Homo sapiens Polymerase delta-interacting protein 2 (POLDIP2) (entries 1 to 269 of 807)

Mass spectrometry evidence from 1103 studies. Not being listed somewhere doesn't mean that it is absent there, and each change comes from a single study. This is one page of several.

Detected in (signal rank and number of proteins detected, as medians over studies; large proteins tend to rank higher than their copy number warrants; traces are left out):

liver spheroids; #420 of 5900 (1 study)
D283 Med cells; #690 of 9600 (1 study)
EBC-1 cells; #620 of 7100 (1 study)
epithelial cells; #520 of 2900 (1 study)
Flp-In T-REx 293 cells; #910 of 8300 (1 study)
NCI-H660 cells; #980 of 9500 (1 study)
Caco-2 cells; #690 of 4500 (7 studies, 490 to 2800)
HSC-6 cells; #600 of 3200 (1 study)
jejunal enteroids; #870 of 6700 (1 study)
PEO1 cells; #840 of 6300 (1 study)
NCI-H23 cells; #780 of 5400 (2 studies)
cultured adipocytes; #840 of 6000 (1 study)
occipital artery; #700 of 4200 (1 study)
OV231 cells; #920 of 7200 (1 study)
proximal tubular epithelial cells; #940 of 6400 (1 study)
HEK293T cells (Homo sapiens with Severe acute respiratory syndrome coronavirus 2); #890 of 5200 (1 study)
BT12 cells; #600 of 2400 (1 study)
SCC-25 cells; #710 of 3300 (1 study)
lymphoma cell lines; #1200 of 9100 (1 study)
temporal artery; #820 of 4200 (1 study)
VM-Cub-1 cells; #620 of 2400 (1 study)
IMR-90 cells; #1100 of 7500 (1 study)
oocytes; #570 of 1900 (1 study)
cultured cancer cells; #1200 of 8300 (1 study)
T-REx-293 cells; #1100 of 7100 (2 studies, 900 to 1400)
Huh7 cells (Homo sapiens with SARS coronavirus); #1100 of 6500 (1 study)
germinal vesicle oocytes; #1100 of 6000 (1 study)
PSN1 cells; #1300 of 8900 (1 study)
1321N1 cells; #1500 of 11000 (1 study)
KYSE-270 cells; #1300 of 8300 (1 study)
293T cells (Homo sapiens with Severe acute respiratory syndrome coronavirus 2); #1300 of 7600 (1 study)
Huh7 cells (Homo sapiens with MERS coronavirus); #1200 of 6900 (1 study)
HL-60 cells; #1100 of 5500 (4 studies, 940 to 1900)
Hep3B2.1-7 cells; #1200 of 6600 (1 study)
OVCAR-3 cells; #1400 of 8700 (2 studies, 900 to 1900)
jejunal enterocytes; #1200 of 6200 (1 study)
MEL202 R625G-DEG cells; #1300 of 7900 (1 study)
RD cells; #1300 of 7700 (2 studies, 1200 to 1500)
LNCaP cells; #1100 of 5000 (8 studies, middle half 880 to 1500)
A549 cells (Homo sapiens with Human adenovirus C serotype 5); #1100 of 5600 (1 study)
QBI-293 cells; #1300 of 7000 (1 study)
glioma stem cells; #1300 of 7000 (3 studies, 900 to 2700)
2-cell embryo; #1200 of 6100 (1 study)
H4 cells; #1100 of 5100 (1 study)
SU.86.86 cells; #1400 of 7900 (1 study)
iPSC-derived cardiac cells; #1300 of 6800 (1 study)
bladder cancer cell lines; #1100 of 4900 (1 study)
HMC3 cells; #1400 of 8100 (2 studies, 1300 to 1500)
induced hepatocytes; #1200 of 5900 (1 study)
SCC61 cells; #920 of 3300 (1 study)
glioblastoma cells; #1300 of 6400 (5 studies, 890 to 2900)
SW1463 cells; #1500 of 8600 (1 study)
293T cells; #1200 of 5400 (2 studies, 1100 to 1200)
U-87 MG cells; #1400 of 7400 (3 studies, 820 to 1500)
LS180 cells; #1700 of 11000 (1 study)
urothelial tumor cells; #1000 of 3700 (1 study)
Huh7 cells; #1400 of 7200 (11 studies, middle half 1300 to 1800)
Mast97 cells; #1500 of 8700 (1 study)
prostate cancer cells; #1400 of 7100 (3 studies, 270 to 1800)
A2780 cells; #1400 of 7300 (3 studies, 1300 to 1500)
prostate cancer organoids; #1400 of 7100 (1 study)
pluripotent stem cells; #1200 of 5600 (1 study)
coronary artery endothelial cells; #1100 of 4700 (3 studies, 1100 to 2400)
adrenal gland; #1400 of 6900 (2 studies, 1200 to 1500)
pancreatic cancer cells; #1300 of 6300 (3 studies, 690 to 1700)
skin organoid epidermis; #1400 of 7100 (1 study)
NCI-H1975 cells; #1200 of 5500 (2 studies, 1000 to 1500)
WM239A cells; #1400 of 7200 (1 study)
cardiac microtissue; #970 of 3300 (1 study)
HaCaT cells; #1300 of 5800 (5 studies, 930 to 3900)
HAP1 cells; #1400 of 7000 (12 studies, middle half 1100 to 1600)
RCC4 cells; #1300 of 6300 (1 study)
MIA PaCa-2 cells; #1300 of 6100 (9 studies, middle half 980 to 1600)
GSC456 glioblastoma stem cells; #1400 of 7000 (1 study)
iPSC-derived endothelial cells; #1400 of 6700 (1 study)
SK-MEL-147 cells; #1500 of 8000 (1 study)
SW1710 cells; #860 of 2500 (1 study)
HBLAK cells; #840 of 2400 (1 study)
1411H cells; #790 of 2100 (1 study)
BLM cells; #1500 of 7700 (1 study)
MCF7 and T47D cells; #1500 of 7400 (1 study)
trophectoderm-like cells; #1600 of 8600 (1 study)
DU145 cells; #1400 of 6200 (2 studies, 1300 to 1400)
jejunal mucosa; #1400 of 6400 (1 study)
urothelial tumoroids; #1100 of 3800 (1 study)
N/TERT-1 keratinocytes; #1500 of 6900 (1 study)
SK-BR-3 cells; #1300 of 5600 (3 studies, 1100 to 3100)
H441 cells; #1500 of 7600 (3 studies, 1100 to 2400)
KM12L4a cells; #1300 of 5600 (1 study)
AMO-1 cells; #1300 of 5300 (1 study)
Burkitt lymphoma tumor; #1200 of 4900 (1 study)
OV81.2 cells; #1500 of 7200 (1 study)
HEK293 Flp-In cells; #1600 of 8400 (1 study)
MAST109 cells; #1700 of 8700 (1 study)
OE33 cells; #1200 of 4600 (2 studies, 1000 to 1400)
HepG2 cells; #1400 of 5800 (21 studies, middle half 1100 to 1800)
SNU-423 cells; #1500 of 6600 (1 study)
RD cells (Homo sapiens with Enterovirus A71); #940 of 2600 (1 study)
RH36 cells; #1200 of 4300 (1 study)
induced pluripotent stem cells; #1600 of 7500 (16 studies, middle half 1300 to 2000)
NB1 cells; #1700 of 8300 (2 studies)
Huh7 cells (Homo sapiens with Severe acute respiratory syndrome coronavirus 2); #1400 of 5900 (2 studies, 1100 to 1800)
A431 cells; #1700 of 7900 (3 studies, 780 to 2000)
Caco-2 cells (Homo sapiens with Severe acute respiratory syndrome coronavirus 2); #1300 of 5100 (4 studies, 650 to 1500)
Huh7 xenograft tumor (Homo sapiens with Mus musculus); #1200 of 4400 (1 study)
HT-29 cells; #1600 of 7100 (6 studies, 880 to 3000)
SW620 cells; #1500 of 6500 (5 studies, 920 to 2200)
A375 cells; #1500 of 6000 (13 studies, middle half 1300 to 2000)
Ramos cells; #1400 of 5500 (4 studies, 1300 to 1500)
A549 cells; #1500 of 6300 (26 studies, middle half 1300 to 1900)
KCNR cells; #1800 of 8700 (1 study)
iPSC-derived microglia; #1500 of 6500 (3 studies, 1500 to 2400)
hepatocyte spheroids; #1100 of 3200 (3 studies, 920 to 1400)
tumor pericytes; #1400 of 5600 (1 study)
kidney tubulointerstitium; #1600 of 6800 (1 study)
UMRC-2 cells; #950 of 2400 (1 study)
SK-N-SH cells; #1100 of 3300 (1 study)
KM12C cells; #1600 of 6800 (1 study)
MOLM-13 cells; #1400 of 4800 (4 studies, 1100 to 2200)
HT-1080 cells; #1400 of 5000 (5 studies, 1300 to 1700)
HEK293 cells; #1500 of 5900 (49 studies, middle half 1100 to 1900)
NCH82 cells; #1000 of 2600 (1 study)
hepatocytes; #1200 of 3500 (7 studies, 860 to 1500)
right ventricle myocardium; #1000 of 2600 (1 study)
ES-2 cells; #1400 of 4800 (1 study)
dermal microvascular endothelial cells; #1600 of 6700 (2 studies, 1500 to 1800)
OECM-1 cells; #1600 of 6700 (1 study)
CD4+ T cells; #1800 of 7700 (2 studies, 1000 to 2500)
THP-1 cells (Homo sapiens with Semliki Forest virus); #1400 of 4900 (1 study)
HPNE cells; #1400 of 4900 (1 study)
A549 cells (Homo sapiens with Influenza A virus); #1700 of 7100 (4 studies, 1300 to 1900)
kidney tubules; #1400 of 5000 (1 study)
MKN45 cells; #990 of 2400 (1 study)
22Rv1 cells; #1400 of 5100 (8 studies, middle half 1300 to 1800)
HSMM-C3 cells; #1300 of 4100 (1 study)
NCI-H292 cells; #910 of 2000 (1 study)
primary hepatocytes; #1500 of 5400 (2 studies, 1300 to 1700)
myotubes; #1400 of 4800 (1 study)
GP2d cells; #1600 of 6200 (1 study)
EA.hy926 cells; #1800 of 7900 (2 studies, 1700 to 1900)
CHP-212 cells; #900 of 1900 (1 study)
A549 cells (Homo sapiens with Severe acute respiratory syndrome coronavirus 2); #1300 of 4100 (4 studies, 1000 to 2400)
KM12SM cells; #1700 of 6700 (1 study)
SQ20B cells; #1200 of 3200 (1 study)
NIH:OVCAR-3 cells; #1400 of 4900 (1 study)
UM-UC-3 cells; #1300 of 4100 (2 studies, 1300 to 1400)
naive pluripotent stem cells; #1400 of 4300 (1 study)
1BR3-hTERT cells; #1800 of 7400 (1 study)
T2 cells; #1400 of 4700 (1 study)
Jurkat cells; #1700 of 6500 (15 studies, middle half 1300 to 2700)
gingival epithelial cells; #700 of 1100 (1 study)
gastric cancer cell lines; #1800 of 7500 (1 study)
VCaP cells; #1700 of 6300 (2 studies, 1300 to 2000)
cervical squamous cell carcinoma cells; #1700 of 6300 (1 study)
SeAx cells; #1200 of 3500 (1 study)
MCF10A cells; #1600 of 5600 (9 studies, middle half 1500 to 1900)
A375R cells; #1600 of 5600 (1 study)
Huh1 cells; #1600 of 5900 (2 studies, 1300 to 2000)
NCI-H1650 cells; #1200 of 3300 (1 study)
JHOC-5 cells; #1700 of 6900 (2 studies, 1400 to 2100)
colorectal cancer organoids; #1700 of 6200 (3 studies, 860 to 1900)
HEK293T cells; #1600 of 5400 (41 studies, middle half 1300 to 2100)
SUM159PT cells; #1600 of 5600 (5 studies, 1400 to 2000)
ME-1 cells; #1600 of 5800 (1 study)
SF188 cells; #1100 of 2800 (1 study)
RPMI-8226 cells; #1500 of 4900 (3 studies, 1100 to 3100)
SET-2 cells; #1600 of 5900 (1 study)
A549 cells (Homo sapiens with Influenza B virus); #1600 of 5300 (1 study)
SK-MEL-28 cells; #1800 of 7000 (2 studies, 1600 to 1900)
K562 cells; #1700 of 6000 (22 studies, middle half 1500 to 2400)
HCCLM3 cells; #1600 of 5800 (1 study)
NUGC-4 cells; #1000 of 2300 (1 study)
hTERT RPE-1 cells; #1800 of 7100 (3 studies, 1300 to 3000)
liver sinusoidal endothelial cells; #1800 of 6800 (1 study)
iPSC-derived myoblasts; #1600 of 5700 (1 study)
PNT1A cells; #1600 of 5300 (1 study)
Panc 10.05 cells; #1600 of 5500 (1 study)
CHLA-266 cells; #1100 of 2700 (1 study)
hepatocyte-like cells; #1200 of 3300 (1 study)
iPSC-derived cardiomyocytes; #1700 of 6100 (6 studies, 980 to 3400)
hESC-derived organoids; #1800 of 7200 (1 study)
mobilized peripheral blood CD34+ cells; #2000 of 8300 (1 study)
BT-474 cells; #1700 of 5800 (4 studies, 1400 to 1900)
liver microtissues; #800 of 1300 (1 study)
SD-1 cells; #1700 of 5700 (1 study)
A549-ACE2 cells; #1700 of 5700 (3 studies, 1300 to 1800)
OVCAR-8 cells; #1800 of 6300 (2 studies, 1700 to 1800)
TT cells; #2000 of 8100 (1 study)
A549-ACE2 cells (Homo sapiens with Severe acute respiratory syndrome coronavirus 2); #1700 of 5700 (3 studies, 1600 to 1700)
skin tumor; #1800 of 6500 (1 study)
AC16 cells; #1800 of 6500 (2 studies, 1700 to 1800)
A549-ACE2 cells (Homo sapiens with Severe acute respiratory syndrome-related coronavirus); #1700 of 5700 (1 study)
MO3.13 cells; #1200 of 3200 (1 study)
dental pulp stem cells; #1500 of 4400 (1 study)
glioblastoma stem cells; #1200 of 2900 (2 studies, 1000 to 1400)
OVSAHO cells; #1600 of 5000 (1 study)
EGI-1 cells; #1700 of 5800 (1 study)
LS1034 cells; #2000 of 7900 (1 study)
HK-2 cells; #1500 of 4600 (2 studies, 1400 to 1700)
Hs 578T cells; #1700 of 5600 (2 studies, 1600 to 1700)
HUVEC-CS cells; #1700 of 5900 (1 study)
iPSC-derived cardioids; #1500 of 4600 (1 study)
MFM223 and MDA-MB-231 cells; #1900 of 6900 (1 study)
IGROV1 cells; #1600 of 5200 (1 study)
T24 cells; #1700 of 5700 (3 studies, 870 to 1900)
granulosa cells; #1400 of 4000 (4 studies, 870 to 2300)
exocrine pancreas; #1700 of 5800 (2 studies, 1600 to 1800)
U251 cells; #1700 of 5400 (3 studies, 900 to 2200)
EOL-1 cells; #1700 of 5900 (1 study)
AML cells; #1700 of 5800 (4 studies, 1400 to 2200)
MV4-11 cells; #1800 of 6300 (6 studies, 1500 to 2900)
SH-SY5Y cells; #2000 of 7500 (13 studies, middle half 1600 to 2300)
HCT116 cells; #1700 of 5400 (31 studies, middle half 1500 to 1800)
HepAD38 cells; #1500 of 4400 (1 study)
KG-1 cells; #1800 of 6000 (1 study)
SIG-M5 cells; #1700 of 5800 (1 study)
HMy2.C1R cells; #2000 of 7700 (1 study)
NT2-D1 cells; #1600 of 4800 (1 study)
endothelial cells; #1500 of 4300 (1 study)
QH cells; #1400 of 3500 (1 study)
hepatic stellate cells; #1800 of 6400 (1 study)
BT-20 cells; #1800 of 6000 (2 studies, 1400 to 2200)
TEX cells; #1900 of 6800 (1 study)
SK-N-SH cells (Homo sapiens with Japanese encephalitis virus); #1300 of 3200 (1 study)
cardiac organoids; #1700 of 5200 (2 studies, 1100 to 2200)
iPSC-derived neurons; #1900 of 6800 (6 studies, 1200 to 2200)
SW480 cells; #1900 of 6700 (8 studies, middle half 1400 to 2300)
lung adenocarcinoma cells; #1900 of 7100 (2 studies, 740 to 3100)
ERα-CALUX cells; #1600 of 4700 (1 study)
leukemic stem/progenitor cells; #2000 of 7800 (1 study)
NB4 cells; #1600 of 4900 (2 studies, 1500 to 1800)
myospheres; #1200 of 2500 (1 study)
JeKo-1 cells; #1700 of 5500 (1 study)
MDA-MB-435 cells; #1000 of 2000 (1 study)
SK-N-SH cells (Homo sapiens with West Nile virus); #1300 of 3200 (1 study)
hepatic progenitor cells; #1400 of 3400 (1 study)
Calu-3 cells; #2000 of 7400 (2 studies, 1500 to 2500)
valve interstitial cells; #2000 of 7600 (1 study)
astrocytes (Homo sapiens with Human immunodeficiency virus 1 with Severe acute respiratory syndrome coronavirus 2); #1800 of 5600 (1 study)
vertebra bone marrow; #1700 of 5400 (1 study)
liver; #1600 of 4700 (19 studies, middle half 1300 to 1900)
neural stem cells; #2200 of 8400 (2 studies, 2000 to 2300)
SKM-1 cells; #1800 of 6000 (1 study)
HEK293A cells; #1600 of 4400 (1 study)
PLB-985 cells; #1800 of 5900 (1 study)
medulloblastoma tumor; #2200 of 8300 (1 study)
heart left ventricle; #1800 of 5500 (3 studies, 960 to 1900)
CD8+ T cells; #1300 of 2900 (1 study)
U1 cells (Homo sapiens with Human immunodeficiency virus 1); #1900 of 6400 (1 study)
telencephalic organoids; #1800 of 5900 (1 study)
H1299 cells; #2100 of 7300 (3 studies, 1900 to 2600)
T47D cells; #1600 of 4300 (8 studies, middle half 1300 to 1700)
RERF-LC-KJ cells; #1400 of 3300 (1 study)
breast tumor; #1600 of 4600 (5 studies, 920 to 3400)
kidney; #1400 of 3600 (6 studies, 900 to 2500)
bone marrow reticulocytes; #1000 of 1700 (1 study)
BJ-5ta cells; #1900 of 6400 (1 study)
LP-1 cells; #2200 of 8100 (1 study)
iPSC-derived cardiomyocyte differentiation culture; #1600 of 4400 (1 study)
Patu-T cells; #1300 of 2800 (1 study)
cholangiocytes; #2100 of 7500 (1 study)
WPMY-1 cells; #1400 of 3100 (1 study)
fibroblasts; #2000 of 6800 (5 studies, 1300 to 3700)
LS174T cells; #1700 of 4700 (2 studies, 1200 to 2100)
PC-3 cells; #2000 of 6400 (9 studies, middle half 1800 to 2600)
giant cell tumor of bone cells; #2100 of 7000 (1 study)
SNU-C5 cells (Homo sapiens with Escherichia coli); #2400 of 9100 (1 study)
AGS cells; #1800 of 5300 (3 studies, 1700 to 1900)
pancreatic islets; #2100 of 6900 (1 study)